**OSJNBa0010D22.28, Inositol-1-monophosphatase, Oryza sativa**

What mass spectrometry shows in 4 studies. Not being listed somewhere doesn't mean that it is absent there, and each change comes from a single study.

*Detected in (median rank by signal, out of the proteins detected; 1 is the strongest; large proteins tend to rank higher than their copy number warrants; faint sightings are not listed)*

  seed — no. 1100 of 6000 (1 study)
  leaf — no. 1700 of 7800 (3 studies, 1500 to 3700)
  seedling — no. 1500 of 4200 (1 study)

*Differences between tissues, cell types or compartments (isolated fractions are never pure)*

  seed vs leaf — Oryza sativa — 1.5x higher (n=3)